## Arabidopsis thaliana At4g18460 (D-aminoacyl-tRNA deacylase)

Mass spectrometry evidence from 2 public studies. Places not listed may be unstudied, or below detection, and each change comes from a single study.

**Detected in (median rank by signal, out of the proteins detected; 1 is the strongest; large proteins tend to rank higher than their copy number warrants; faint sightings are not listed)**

whole plant; rank 2800 of 10000 (1 study)

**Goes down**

Arabidopsis thaliana Col-0 plants | carbon starvation vs control with carbon | 1.9-fold (n=4)
Arabidopsis thaliana plants | carbon starvation vs control with carbon, in atg8 nine-gene mutant | 4.4-fold (n=4)